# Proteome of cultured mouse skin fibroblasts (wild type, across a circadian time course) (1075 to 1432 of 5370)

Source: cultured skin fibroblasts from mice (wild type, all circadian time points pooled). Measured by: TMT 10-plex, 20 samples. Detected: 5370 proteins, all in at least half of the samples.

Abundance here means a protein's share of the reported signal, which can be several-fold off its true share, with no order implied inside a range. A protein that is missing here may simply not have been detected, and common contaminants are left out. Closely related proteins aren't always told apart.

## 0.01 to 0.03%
gene	accession	name
Abcf1	Q6P542	ATP-binding cassette sub-family F member 1
Acaa1a/Acaa1b	Q921H8	3-ketoacyl-CoA thiolase A, peroxisomal
Acadm	P45952	Medium-chain specific acyl-CoA dehydrogenase, mitochondrial
Acads	Q07417	Short-chain specific acyl-CoA dehydrogenase, mitochondrial
Acat2	Q8CAY6	Acetyl-CoA acetyltransferase, cytosolic
Aco1	P28271	Cytoplasmic aconitate hydratase
Acot7	Q91V12	Cytosolic acyl coenzyme A thioester hydrolase
Acot9/Acot10	Q9R0X4	Acyl-coenzyme A thioesterase 9, mitochondrial
Acyp1	P56376	Acylphosphatase-1
Adh7	Q64437	All-trans-retinol dehydrogenase [NAD(+)] ADH7
Adrm1	Q9JKV1	Proteasomal ubiquitin receptor ADRM1
Adsl	P54822	Adenylosuccinate lyase
Aimp2	Q8R010	Aminoacyl tRNA synthase complex-interacting multifunctional protein 2
Akr1c14	Q91WT7	3-alpha-hydroxysteroid dehydrogenase type 1
Aldh4a1	Q8CHT0	Delta-1-pyrroline-5-carboxylate dehydrogenase, mitochondrial
Ankfy1	Q810B6	Rabankyrin-5
Anp32b	Q9EST5	Acidic leucine-rich nuclear phosphoprotein 32 family member B
Ap1b1	O35643	AP-1 complex subunit beta-1
Ap1g1	P22892	AP-1 complex subunit gamma-1
Ap2a1	P17426	AP-2 complex subunit alpha-1
Ap3d1	O54774	AP-3 complex subunit delta-1
Arap1	Q4LDD4	Arf-GAP with Rho-GAP domain, ANK repeat and PH domain-containing protein 1
Arf4	P61750	ADP-ribosylation factor 4
Arfgap1	Q9EPJ9	ADP-ribosylation factor GTPase-activating protein 1
Arfgap2	Q99K28	ADP-ribosylation factor GTPase-activating protein 2
Arl1	P61211	ADP-ribosylation factor-like protein 1
Arl3	Q9WUL7	ADP-ribosylation factor-like protein 3
Arpin	Q9D0A3	Arpin
Arpp19	P56212	cAMP-regulated phosphoprotein 19
Arsa	P50428	Arylsulfatase A
Arsb	P50429	Arylsulfatase B
Atp1b3	P97370	Sodium/potassium-transporting ATPase subunit beta-3
Atp5if1	O35143	ATPase inhibitor, mitochondrial
Atp6v0d1	P51863	V-type proton ATPase subunit d 1
Atp6v1b2	P62814	V-type proton ATPase subunit B, brain isoform
Atp6v1c1	Q9Z1G3	V-type proton ATPase subunit C 1
Banf1	O54962	Barrier-to-autointegration factor
Blvra	Q9CY64	Biliverdin reductase A
Bpnt1	Q9Z0S1	3'(2'),5'-bisphosphate nucleotidase 1
Btf3l4	Q9CQH7	Transcription factor BTF3 homolog 4
Cacybp	Q9CXW3	Calcyclin-binding protein
Camk1	Q91YS8	Calcium/calmodulin-dependent protein kinase type 1
Capg	P24452	Macrophage-capping protein
Capza1	P47753	F-actin-capping protein subunit alpha-1
Cask	O70589	Peripheral plasma membrane protein CASK
Casp3	P70677	Caspase-3
Cbx5	Q61686	Chromobox protein homolog 5
Ccar1	Q8CH18	Cell division cycle and apoptosis regulator protein 1
Ccar2	Q8VDP4	Cell cycle and apoptosis regulator protein 2
Cd44	P15379	CD44 antigen
Cd63	P41731	CD63 antigen
Cdc5l	Q6A068	Cell division cycle 5-like protein
Celf2	Q9Z0H4	CUGBP Elav-like family member 2
Cfdp1	O88271	Craniofacial development protein 1
Chmp2b	Q8BJF9	Charged multivesicular body protein 2b
Ckb	Q04447	Creatine kinase B-type
Clip2	Q9Z0H8	CAP-Gly domain-containing linker protein 2
Cnot1	Q6ZQ08	CCR4-NOT transcription complex subunit 1
Cnpy3	Q9DAU1	Protein canopy homolog 3
Cnpy4	Q8BQ47	Protein canopy homolog 4
Cobll1	Q3UMF0	Cordon-bleu protein-like 1
Col15a1	O35206	Collagen alpha-1(XV) chain
Cope	O89079	Coatomer subunit epsilon
Cops5	O35864	COP9 signalosome complex subunit 5
Cox5a	P12787	Cytochrome c oxidase subunit 5A, mitochondrial
Cpne3	Q8BT60	Copine-3
Cpt1a	P97742	Carnitine O-palmitoyltransferase 1, liver isoform
Crip1	P63254	Cysteine-rich protein 1
Crip2	Q9DCT8	Cysteine-rich protein 2
Crk	Q64010	Adapter molecule crk
Crtap	Q9CYD3	Cartilage-associated protein
Ctbp1	O88712	C-terminal-binding protein 1
Ctnnbl1	Q9CWL8	Beta-catenin-like protein 1
Ctsl	P06797	Procathepsin L
Cul1	Q9WTX6	Cullin-1
Cxcl12	P40224	Stromal cell-derived factor 1
Cyb5a	P56395	Cytochrome b5
Dctn3	Q9Z0Y1	Dynactin subunit 3
Dcxr	Q91X52	L-xylulose reductase
Ddah1	Q9CWS0	N(G),N(G)-dimethylarginine dimethylaminohydrolase 1
Ddx23	D3Z0M9	MCG18410, isoform CRA_a
Ddx42	Q810A7	ATP-dependent RNA helicase DDX42
Denr	Q9CQJ6	Density-regulated protein
Dhrs4	Q99LB2	Dehydrogenase/reductase SDR family member 4
Dhx58	Q99J87	ATP-dependent RNA helicase DHX58
Diaph1	O08808	Protein diaphanous homolog 1
Dnajc10	Q9DC23	DnaJ homolog subfamily C member 10
Dnajc3	Q91YW3	DnaJ homolog subfamily C member 3
Dnajc8	Q6NZB0	DnaJ homolog subfamily C member 8
Dnm1	P39053	Dynamin-1
Dpt	Q9QZZ6	Dermatopontin
Drg1	P32233	Developmentally-regulated GTP-binding protein 1
Drg2	Q9QXB9	Developmentally-regulated GTP-binding protein 2
Dst	Q91ZU6	Dystonin
Dtx3l	Q3UIR3	E3 ubiquitin-protein ligase DTX3L
Dut	Q9CQ43	Deoxyuridine 5'-triphosphate nucleotidohydrolase
Dync1i2	O88487	Cytoplasmic dynein 1 intermediate chain 2
Dync1li2	Q6PDL0	Cytoplasmic dynein 1 light intermediate chain 2
Eci1	P42125	Enoyl-CoA delta isomerase 1, mitochondrial
Edc4	Q3UJB9	Enhancer of mRNA-decapping protein 4
Efemp2	Q9WVJ9	EGF-containing fibulin-like extracellular matrix protein 2
Efhd2	Q9D8Y0	EF-hand domain-containing protein D2
Eif2a	Q8BJW6	Eukaryotic translation initiation factor 2A
Eif3f	Q9DCH4	Eukaryotic translation initiation factor 3 subunit F
Eif4a3	Q91VC3	Eukaryotic initiation factor 4A-III
Elp1	Q7TT37	Elongator complex protein 1
Emb	P21995	Embigin
Eno3	P21550	Beta-enolase
Ensa	P60840	Alpha-endosulfine
Epdr1	Q99M71	Mammalian ependymin-related protein 1
Eps15	H3BK65	Epidermal growth factor receptor substrate 15
Erlin2	Q8BFZ9	Erlin-2
Ero1a	Q8R180	ERO1-like protein alpha
Etfdh	Q921G7	Electron transfer flavoprotein-ubiquinone oxidoreductase, mitochondrial
Fah	P35505	Fumarylacetoacetase
Fam114a1	Q9D281	Protein Noxp20
Farp1	F8VPU2	FERM, ARHGEF and pleckstrin domain-containing protein 1
Fau	P62862	Ubiquitin-like FUBI-ribosomal protein eS30 fusion protein
Fech	P22315	Ferrochelatase, mitochondrial
Fkbp1a	P26883	Peptidyl-prolyl cis-trans isomerase FKBP1A
Flot2	Q60634	Flotillin-2
Fndc3b	Q6NWW9	Fibronectin type III domain-containing protein 3B
Fubp3	A2AJ72	Far upstream element (FUSE) binding protein 3
Gas7	Q60780	Growth arrest-specific protein 7
Gba1	P17439	Lysosomal acid glucosylceramidase
Gda	Q9R111	Guanine deaminase
Gdi1	P50396	Rab GDP dissociation inhibitor alpha
Gfpt2	Q9Z2Z9	Glutamine--fructose-6-phosphate aminotransferase [isomerizing] 2
Gigyf2	Q6Y7W8	GRB10-interacting GYF protein 2
Glipr2	Q9CYL5	Golgi-associated plant pathogenesis-related protein 1
Gm2a	Q60648	Ganglioside GM2 activator
Gna11	P21278	Guanine nucleotide-binding protein subunit alpha-11
Gnb1	P62874	Guanine nucleotide-binding protein G(I)/G(S)/G(T) subunit beta-1
Gnl3	Q8CI11	Guanine nucleotide-binding protein-like 3
Gpd2	Q64521	Glycerol-3-phosphate dehydrogenase, mitochondrial
Gps1	Q99LD4	COP9 signalosome complex subunit 1
Gpx1	P11352	Glutathione peroxidase 1
Grpel1	Q99LP6	GrpE protein homolog 1, mitochondrial
Gsdmd	Q9D8T2	Gasdermin-D
Gvin1	Q80SU7	Interferon-induced very large GTPase 1
Gyg1	Q9R062	Glycogenin-1
H2az2/H2az1	Q3THW5	Histone H2A.V
Hadh	Q61425	Hydroxyacyl-coenzyme A dehydrogenase, mitochondrial
Hdac1	O09106	Histone deacetylase 1
Hexim1	Q8R409	Protein HEXIM1
Hgs	Q99LI8	Hepatocyte growth factor-regulated tyrosine kinase substrate
Hnrnpul1	Q8VDM6	Heterogeneous nuclear ribonucleoprotein U-like protein 1
Hs1bp3	Q3TC93	HCLS1-binding protein 3
Hsd17b12	O70503	Very-long-chain 3-oxoacyl-CoA reductase
Iah1	Q9DB29	Isoamyl acetate-hydrolyzing esterase 1 homolog
Iars2	Q8BIJ6	Isoleucine--tRNA ligase, mitochondrial
Idh3b	Q91VA7	Isocitrate dehydrogenase
Idi1	P58044	Isopentenyl-diphosphate Delta-isomerase 1
Igf2bp2	Q5SF07	Insulin-like growth factor 2 mRNA-binding protein 2
Ik	Q9Z1M8	Protein Red
Ilf2	Q9CXY6	Interleukin enhancer-binding factor 2
Impdh1	P50096	Inosine-5'-monophosphate dehydrogenase 1
Irgm1	Q60766	Immunity-related GTPase family M protein 1
Isoc1	Q91V64	Isochorismatase domain-containing protein 1
Itm2b	O89051	Integral membrane protein 2B
Itpr3	P70227	Inositol 1,4,5-trisphosphate-gated calcium channel ITPR3
Kpna3	O35344	Importin subunit alpha-4
Lamc1	P02468	Laminin subunit gamma-1
Larp1	Q6ZQ58	La-related protein 1
Lbr	Q3U9G9	Delta(14)-sterol reductase LBR
Lgmn	O89017	Legumain
Lims1	Q99JW4	LIM and senescent cell antigen-like-containing domain protein 1
Lman1	Q9D0F3	Protein ERGIC-53
Lnpep	Q8C129	Leucyl-cystinyl aminopeptidase
Lrrc47	Q505F5	Leucine-rich repeat-containing protein 47
Luc7l3	Q5SUF2	Luc7-like protein 3
Maoa	Q64133	Amine oxidase [flavin-containing] A
Mcm5	P49718	DNA replication licensing factor MCM5
Mia2	Q91ZV0	Melanoma inhibitory activity protein 2
Mical1	Q8VDP3	[F-actin]-monooxygenase MICAL1
Mmut	P16332	Methylmalonyl-CoA mutase, mitochondrial
Mogs	Q80UM7	Mannosyl-oligosaccharide glucosidase
Mpp1	P70290	55 kDa erythrocyte membrane protein
Mprip	P97434	Myosin phosphatase Rho-interacting protein
Mpst	Q99J99	3-mercaptopyruvate sulfurtransferase
Mri1	Q9CQT1	Methylthioribose-1-phosphate isomerase
Msh6	P54276	DNA mismatch repair protein Msh6
Mtch2	Q791V5	Mitochondrial carrier homolog 2
Mtpn	P62774	Myotrophin
Mtx2	O88441	Metaxin-2
Naca	P70670	Nascent polypeptide-associated complex subunit alpha, muscle-specific form
Nap1l4	Q78ZA7	Nucleosome assembly protein 1-like 4
Ndufa10	Q99LC3	NADH dehydrogenase [ubiquinone] 1 alpha subcomplex subunit 10, mitochondrial
Ndufa9	Q9DC69	NADH dehydrogenase [ubiquinone] 1 alpha subcomplex subunit 9, mitochondrial
Ndufs3	Q9DCT2	NADH dehydrogenase [ubiquinone] iron-sulfur protein 3, mitochondrial
Ndufv1	Q91YT0	NADH dehydrogenase [ubiquinone] flavoprotein 1, mitochondrial
Ndufv3	Q3U422	NADH dehydrogenase [ubiquinone] flavoprotein 3, mitochondrial
Nfix	Q3TYK3	Nuclear factor 1
Nherf1	P70441	Na(+)/H(+) exchange regulatory cofactor NHE-RF1
Nln	Q91YP2	Neurolysin, mitochondrial
Nme1	P15532	Nucleoside diphosphate kinase A
Nmral1	Q8K2T1	NmrA-like family domain-containing protein 1
Nmt1	O70310	Glycylpeptide N-tetradecanoyltransferase 1
Npepl1	Q6NSR8	Probable aminopeptidase NPEPL1
Nqo1	Q64669	NAD(P)H dehydrogenase [quinone] 1
Nudcd2	Q9CQ48	NudC domain-containing protein 2
Nudt21	Q9CQF3	Cleavage and polyadenylation specificity factor subunit 5
Nup133	Q8R0G9	Nuclear pore complex protein Nup133
Nup153	E9Q3G8	Nuclear pore complex protein Nup153
Nup155	Q99P88	Nuclear pore complex protein Nup155
Nup205	B9EJ54	MCG21756, isoform CRA_b
Nup62	Q63850	Nuclear pore glycoprotein p62
Nxn	P97346	Nucleoredoxin
Ogfr	Q99PG2	Opioid growth factor receptor
Osbp	Q3B7Z2	Oxysterol-binding protein 1
Ostf1	Q62422	Osteoclast-stimulating factor 1
P3h3	Q8CG70	Prolyl 3-hydroxylase 3
P3h4	Q8K2B0	Endoplasmic reticulum protein SC65
Pabpc4	A3KFU5	Polyadenylate-binding protein
Pafah1b3	Q61205	Platelet-activating factor acetylhydrolase IB subunit alpha1
Pak2	Q8CIN4	Serine/threonine-protein kinase PAK 2
Pakap	O54931	PALM2-AKAP2 fusion protein
Pbdc1	Q9D0B6	Protein PBDC1
Pcolce	Q61398	Procollagen C-endopeptidase enhancer 1
Pcyox1	Q9CQF9	Prenylcysteine oxidase 1
Pdgfrb	P05622	Platelet-derived growth factor receptor beta
Pdlim1	O70400	PDZ and LIM domain protein 1
Pds5b	Q4VA53	Sister chromatid cohesion protein PDS5 homolog B
Pfdn2	O70591	Prefoldin subunit 2
Pfdn5	Q9WU28	Prefoldin subunit 5
Pfkm	P47857	ATP-dependent 6-phosphofructokinase, muscle type
Pfkp	Q9WUA3	ATP-dependent 6-phosphofructokinase, platelet type
Pgm3	Q9CYR6	Phosphoacetylglucosamine mutase
Pgrmc1	O55022	Membrane-associated progesterone receptor component 1
Pgrmc2	Q80UU9	Membrane-associated progesterone receptor component 2
Phldb1	Q6PDH0	Pleckstrin homology-like domain family B member 1
Phpt1	Q9DAK9	14 kDa phosphohistidine phosphatase
Picalm	Q7M6Y3	Phosphatidylinositol-binding clathrin assembly protein
Pitpnb	P53811	Phosphatidylinositol transfer protein beta isoform
Pla2g4a	P47713	Cytosolic phospholipase A2
Plcb3	P51432	1-phosphatidylinositol 4,5-bisphosphate phosphodiesterase beta-3
Plekho2	Q8K124	Pleckstrin homology domain-containing family O member 2
Plod3	Q9R0E1	Multifunctional procollagen lysine hydroxylase and glycosyltransferase LH3
Plpbp	Q9Z2Y8	Pyridoxal phosphate homeostasis protein
Polr2a	P08775	DNA-directed RNA polymerase II subunit RPB1
Polr2b	Q8CFI7	DNA-directed RNA polymerase II subunit RPB2
Ppp1r7	Q3UM45	Protein phosphatase 1 regulatory subunit 7
Prpf6	Q91YR7	Pre-mRNA-processing factor 6
Prrc2a	Q7TSC1	Protein PRRC2A
Psmb2	Q9R1P3	Proteasome subunit beta type-2
Psmb4	P99026	Proteasome subunit beta type-4
Psmb7	P70195	Proteasome subunit beta type-7
Psmb8	P28063	Proteasome subunit beta type-8
Psmd7	P26516	26S proteasome non-ATPase regulatory subunit 7
Psmd9	Q9CR00	26S proteasome non-ATPase regulatory subunit 9
Pspc1	Q8R326	Paraspeckle component 1
Ptgr1	Q91YR9	Prostaglandin reductase 1
Ptpa	P58389	Serine/threonine-protein phosphatase 2A activator
Ptpn23	Q6PB44	Tyrosine-protein phosphatase non-receptor type 23
Pura	P42669	Transcriptional activator protein Pur-alpha
Pycr2	Q922Q4	Pyrroline-5-carboxylate reductase 2
Q6PIU9	Q6PIU9	Uncharacterized protein FLJ45252 homolog
Q91V76	Q91V76	Ester hydrolase C11orf54 homolog
Rabgap1	A2AWA9	Rab GTPase-activating protein 1
Rae1	Q8C570	mRNA export factor
Ranbp3	Q9CT10	Ran-binding protein 3
Rap2b	P61226	Ras-related protein Rap-2b
Rbm25	B2RY56	RNA-binding protein 25
Ripk3	Q9QZL0	Receptor-interacting serine/threonine-protein kinase 3
Rpl26	P61255	Large ribosomal subunit protein uL24
Rpl28	P41105	Large ribosomal subunit protein eL28
Rpl34	Q9D1R9	Large ribosomal subunit protein eL34
Rpl38	Q9JJI8	Large ribosomal subunit protein eL38
Rpl4	Q9D8E6	Large ribosomal subunit protein uL4
Rpl7	P14148	Large ribosomal subunit protein uL30
Rplp1	P47955	Large ribosomal subunit protein P1
Rps27	Q6ZWU9	Small ribosomal subunit protein eS27
Rps6ka3	P18654	Ribosomal protein S6 kinase alpha-3
Rps8	P62242	Small ribosomal subunit protein eS8
Rras2	P62071	Ras-related protein R-Ras2
Samd9l	Q69Z37	Sterile alpha motif domain-containing protein 9-like
Sarnp	Q9D1J3	SAP domain-containing ribonucleoprotein
Sart1	Q9Z315	U4/U6.U5 tri-snRNP-associated protein 1
Sart3	Q9JLI8	Spliceosome associated factor 3, U4/U6 recycling protein
Sbds	P70122	Ribosome maturation protein SBDS
Scarb2	O35114	Lysosome membrane protein 2
Scfd1	Q8BRF7	Sec1 family domain-containing protein 1
Sec13	Q9D1M0	Protein SEC13 homolog
Sec63	Q8VHE0	Translocation protein SEC63 homolog
Selenof	Q9ERR7	Selenoprotein F
Serpinb9b	Q9DAV6	Protein Serpinb9b
Sfxn1	Q99JR1	Sideroflexin-1
Sfxn3	Q91V61	Sideroflexin-3
Sh3glb1	Q9JK48	Endophilin-B1
Sh3pxd2b	A2AAY5	SH3 and PX domain-containing protein 2B
Siae	P70665	Sialate O-acetylesterase
Slc16a1	P53986	Monocarboxylate transporter 1
Slc25a1	Q8JZU2	Tricarboxylate transport protein, mitochondrial
Slc25a12	Q8BH59	Electrogenic aspartate/glutamate antiporter SLC25A12, mitochondrial
Smap	Q9R0P4	Small acidic protein
Smarca4	Q3TKT4	SWI/SNF-related matrix-associated actin-dependent regulator of chromatin subfamily A member 4
Smchd1	Q6P5D8	Structural maintenance of chromosomes flexible hinge domain-containing protein 1
Snrpa1	P57784	U2 small nuclear ribonucleoprotein A'
Snrpd2	P62317	Small nuclear ribonucleoprotein Sm D2
Sntb2	Q61235	Beta-2-syntrophin
Snx12	O70493	Sorting nexin-12
Snx6	Q6P8X1	Sorting nexin-6
Snx9	Q91VH2	Sorting nexin-9
Sord	Q64442	Sorbitol dehydrogenase
Srsf10	Q9R0U0	Serine/arginine-rich splicing factor 10
Stag2	O35638	Cohesin subunit SA-2
Stam	P70297	Signal transducing adapter molecule 1
Stat2	Q9WVL2	Signal transducer and activator of transcription 2
Stim1	P70302	Stromal interaction molecule 1
Stk24	Q99KH8	Serine/threonine-protein kinase 24
Stk3	Q9JI10	Serine/threonine-protein kinase 3
Ston1	Q8CDJ8	Stonin-1
Sts	P50427	Steryl-sulfatase
Stxbp3	Q60770	Syntaxin-binding protein 3
Surf4	Q64310	Surfeit locus protein 4
Synpo	Q8CC35	Synaptopodin
Tapbp	Q9R233	Tapasin
Tbc1d2b	Q3U0J8	TBC1 domain family member 2B
Tcea1	P10711	Transcription elongation factor A protein 1
Tecr	Q9CY27	Very-long-chain enoyl-CoA reductase
Thbs1	P35441	Thrombospondin-1
Tkfc	Q8VC30	Triokinase/FMN cyclase
Tln2	Q71LX4	Talin-2
Tmed10	Q9D1D4	Transmembrane emp24 domain-containing protein 10
Tmsb10	Q6ZWY8	Thymosin beta-10
Tmx1	Q8VBT0	Thioredoxin-related transmembrane protein 1
Tomm34	Q9CYG7	Mitochondrial import receptor subunit TOM34
Tpp1	O89023	Tripeptidyl-peptidase 1
Trim25	Q61510	E3 ubiquitin/ISG15 ligase TRIM25
Trnt1	Q8K1J6	CCA tRNA nucleotidyltransferase 1, mitochondrial
Tsc22d2	E9Q7M2	TSC22 domain family protein 2
Tsn	Q62348	Translin
Tuba1a/Tuba3a	P68369	Tubulin alpha-1A chain
Tubb2a	Q7TMM9	Tubulin beta-2A chain
Twf2	Q9Z0P5	Twinfilin-2
Txndc12	Q9CQU0	Thioredoxin domain-containing protein 12
Txndc17	Q9CQM5	Thioredoxin domain-containing protein 17
U2surp	Q6NV83	U2 snRNP-associated SURP motif-containing protein
Uba5	Q8VE47	Ubiquitin-like modifier-activating enzyme 5
Uba6	Q8C7R4	Ubiquitin-like modifier-activating enzyme 6
Ube2i	P63280	SUMO-conjugating enzyme UBC9
Ube2k	P61087	Ubiquitin-conjugating enzyme E2 K
Ubfd1	Q78JW9	Ubiquitin domain-containing protein UBFD1
Uchl3/Uchl4	Q9JKB1	Ubiquitin carboxyl-terminal hydrolase isozyme L3
Uqcrc1	Q9CZ13	Cytochrome b-c1 complex subunit 1, mitochondrial
Vapb	Q9QY76	Vesicle-associated membrane protein-associated protein B
Vill	Q91YD6	Villin-like protein
Vps26b	Q8C0E2	Vacuolar protein sorting-associated protein 26B
Vps29	Q9QZ88	Vacuolar protein sorting-associated protein 29
Vsnl1	P62761	Visinin-like protein 1
Wasf2	Q8BH43	Actin-binding protein WASF2
Wbp11	Q923D5	WW domain-binding protein 11
Xpo5	Q924C1	Exportin-5
Xrn2	Q9DBR1	5'-3' exoribonuclease 2
Ykt6	Q9CQW1	Synaptobrevin homolog YKT6
Zc3h15	Q3TIV5	Zinc finger CCCH domain-containing protein 15
Zc3hav1	Q3UPF5	Zinc finger CCCH-type antiviral protein 1
Zranb2	Q9R020	Zinc finger Ran-binding domain-containing protein 2